Dip2c Dip2c protein in Mus musculus [B2RQ71]

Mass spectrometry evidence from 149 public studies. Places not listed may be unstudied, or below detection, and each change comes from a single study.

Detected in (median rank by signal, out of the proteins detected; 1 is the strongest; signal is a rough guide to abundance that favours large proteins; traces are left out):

- cortical neurons	rank 720 of 6000 (5 studies, 420 to 2400)
- thalamus	rank 1400 of 8800 (1 study)
- prefrontal cortex	rank 1500 of 5100 (3 studies, 1300 to 2000)
- midbrain	rank 1600 of 5100 (1 study)
- primary neurons	rank 2200 of 9200 (1 study)
- hippocampal neurons	rank 2000 of 7300 (2 studies)
- right atrium	rank 1800 of 5500 (1 study)
- brain	rank 1900 of 5800 (24 studies, middle half 1300 to 2400)
- cerebral cortex	rank 2000 of 6300 (7 studies, 1200 to 4300)
- left atrium	rank 1900 of 5500 (1 study)
- thoracic aorta	rank 2300 of 7900 (1 study)
- hippocampus	rank 2000 of 5600 (16 studies, middle half 1700 to 2600)
- hypothalamus	rank 2200 of 6200 (4 studies, 1900 to 2300)
- nucleus accumbens	rank 2000 of 5400 (1 study)
- kidney glomerulus	rank 2600 of 8800 (1 study)
- striatum	rank 2000 of 5100 (5 studies, 1300 to 2400)
- medial prefrontal cortex	rank 1400 of 2400 (1 study)
- lens fiber cells	rank 1400 of 2300 (1 study)
- large intestine	rank 2500 of 7300 (1 study)
- glomeruli	rank 2900 of 9700 (1 study)
- heart	rank 2100 of 4800 (15 studies, middle half 1800 to 2500)
- cultured hippocampal neurons	rank 2000 of 4400 (1 study)
- cardiomyocytes	rank 2300 of 5500 (1 study)
- gonadal adipose tissue	rank 2500 of 6400 (1 study)
- subcutaneous white adipose tissue	rank 2500 of 6100 (1 study)
- cortex	rank 2100 of 4200 (1 study)
- mixed forebrain culture	rank 2000 of 3300 (1 study)
- cortical cultures	rank 2300 of 4200 (1 study)
- cortico-hippocampal neurons	rank 2200 of 4000 (1 study)
- soleus muscle	rank 2600 of 5100 (2 studies)
- spinal cord	rank 2100 of 3300 (1 study)
- aorta	rank 2500 of 4600 (2 studies, 1800 to 3100)
- cerebellum	rank 3000 of 6600 (3 studies, 1100 to 3800)
- right ventricle	rank 2700 of 5000 (2 studies, 2000 to 3300)
- spleen	rank 3300 of 7600 (2 studies, 2300 to 4300)
- brown adipose tissue	rank 2800 of 5300 (1 study)
- skeletal muscle	rank 2800 of 5100 (2 studies, 1700 to 3800)
- B16 cells	rank 3000 of 5600 (1 study)
- cortical cultures (Mus musculus with Human alphaherpesvirus 1)	rank 2600 of 4100 (1 study)
- nucleus pulposus	rank 2600 of 4300 (1 study)
- liver	rank 3300 of 6500 (14 studies, middle half 2900 to 4000)
- mini-oocytes	rank 3200 of 6000 (1 study)
- kidney	rank 3500 of 7300 (6 studies, 1600 to 5000)
- dentate gyrus	rank 2900 of 4700 (1 study)
- fibroblasts	rank 3700 of 7900 (1 study)
- forebrain	rank 3600 of 7600 (1 study)
- neocortex	rank 3100 of 5100 (1 study)
- retina	rank 2900 of 4500 (3 studies, 2000 to 3300)
- stomach	rank 3900 of 7700 (3 studies, 2000 to 4900)
- intestine	rank 3300 of 5100 (2 studies, 1800 to 4800)
- cancer-associated fibroblasts	rank 3500 of 5500 (1 study)
- hepatocytes	rank 4200 of 7700 (2 studies, 4200 to 4300)
- lung	rank 3900 of 6300 (9 studies, middle half 2500 to 4400)
- kidney tubules	rank 3900 of 6100 (2 studies, 3500 to 4300)
- IMG microglial cells	rank 4600 of 7700 (2 studies, 4500 to 4700)
- NSC-34 cells	rank 4200 of 6300 (1 study)
- gonadal white adipocytes	rank 4700 of 7600 (1 study)
- CD8+ T cells	rank 4700 of 7700 (3 studies, 2600 to 5300)
- mast cells	rank 4400 of 6600 (1 study)
- bone marrow	rank 4300 of 6200 (1 study)
- pancreas	rank 4800 of 7900 (1 study)
- C2C12 cells	rank 4700 of 7200 (1 study)
- spinal cord stem cell cultures	rank 4800 of 7700 (1 study)
- podocytes	rank 5000 of 7400 (1 study)
- MIN6 cells	rank 5300 of 8300 (1 study)

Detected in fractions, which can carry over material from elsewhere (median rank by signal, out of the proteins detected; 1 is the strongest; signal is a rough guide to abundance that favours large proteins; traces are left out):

- B16-F1R2 cells, extracellular vesicles	rank 180 of 1500 (1 study)
- B16-F10 cells, extracellular vesicles	rank 250 of 1500 (1 study)
- B16-F1 cells, extracellular vesicles	rank 330 of 1500 (1 study)
- cerebral cortex, synaptoneurosomes	rank 1200 of 8600 (1 study)
- brain endothelial cells, extracellular vesicles	rank 910 of 4900 (1 study)
- heart left ventricle, soluble fraction	rank 1000 of 5500 (1 study)
- MH-S cells, extracellular vesicles	rank 1000 of 4300 (1 study)
- hippocampus, cytosol	rank 1500 of 7800 (1 study)
- cerebral cortex, cytosol	rank 1600 of 8200 (1 study)
- cerebral cortex, synaptosomes	rank 1600 of 8100 (1 study)
- hippocampus, synaptosomes	rank 2000 of 8100 (1 study)
- striatum, synaptosomes	rank 2000 of 7800 (1 study)

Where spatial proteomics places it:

- plasma membrane	cortical neurons

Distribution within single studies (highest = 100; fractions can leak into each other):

- brain 100, kidney 40, liver 37
- brain 100, kidney 48, liver 44
- brain 100, heart 67, skeletal muscle 57, stomach 50, down to bone marrow 26

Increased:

- splenic follicular B cells from mice, sorted and activated in culture with anti-IgM and IL-4 for 24 h; Myc knockout vs control: 1.5x (n=3)
- oocyte-like cells (mini-oocytes) induced in culture from mouse embryonic stem cells vs fully grown oocytes collected from ovaries of mice; 4F mini-oocytes (day 21) vs in vivo fully grown oocytes: 2.6x (n=3)
- oocyte-like cells (mini-oocytes) induced in culture from mouse embryonic stem cells vs fully grown oocytes collected from ovaries of mice; 8F mini-oocytes (day 21) vs in vivo fully grown oocytes: 1.9x (n=3)
- neocortex lysate of CD-1 mice; E15.5 vs E14: 2.9x (n=3)
- neocortex lysate of CD-1 mice; P0 vs E17: 1.7x (n=3)
- oocytes isolated from mouse ovaries; postnatal day 5 vs day 2: 1.6x (n=6)
- in vitro polarised CD4+ T cells from spleen and lymph nodes of mice; pathogenic Th2 (TSLP + anti-GITR) vs classical Th2 polarisation, in HDAC1 knockout cells: 1.4x (n=4)

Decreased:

- medium conditioned for 24 h by gonadal white adipose tissue adipocytes from high-fat-diet-fed mice; medium from Atg7 knockout adipocytes vs medium from wild type adipocytes, both on high-fat diet: 1.7x (n=4)
- heart tissue of mice; heterozygous Chchd10 mutant knock-in vs wild type: 1.4x (n=4)
- intestinal epithelial cells isolated from the colon of mice; wild-type Citrobacter rodentium infection vs uninfected: 1.6x (n=2)
- quiescent primary lung fibroblasts from mice, grown to confluence in culture; 32 °C vs 37 °C, both in 350 mOsm/l medium: 1.4x (n=2)
- allograft tumors of mouse melanoma cells grown in C57BL/6 mice; Ndufs4 knockout vs non-targeting control: 1.5x (n=4)
- in vitro polarised CD4+ T cells from spleen and lymph nodes of mice; HDAC1 knockout vs wild type, under classical Th2 polarisation: 1.5x (n=4)

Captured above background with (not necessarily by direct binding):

- streptavidin pull-downs of TurboID-biotinylated proteins from mouse N2a neuroblastoma cells stably expressing TurboID, labelled with 50 µM biotin for 30 min; BIN1 isoform 1-TurboID vs cytosolic TurboID proximity labeling: 2.6x (n=3)

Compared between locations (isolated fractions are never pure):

- Mus musculus; brain capillary fraction vs whole brain lysate: 2.4x lower (n=4)
- Mus musculus; isolated brain endothelial cells vs full brain tissue: 130x lower (n=4)
- Mus musculus; kidney vs brain: 2.5x lower (n=2)
- Mus musculus; kidney vs brain: 2.1x lower (n=2)
- Mus musculus; liver vs brain: 2.7x lower (n=2)
- Mus musculus; liver vs brain: 2.3x lower (n=2)

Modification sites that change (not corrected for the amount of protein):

- S145 phosphorylation (B7ZMZ7): cultured hippocampal neurons from mouse embryos (DIV21); high KCl (56 mM, 5 min) vs low KCl (5.6 mM, 5 min): 1.4x lower (n=4)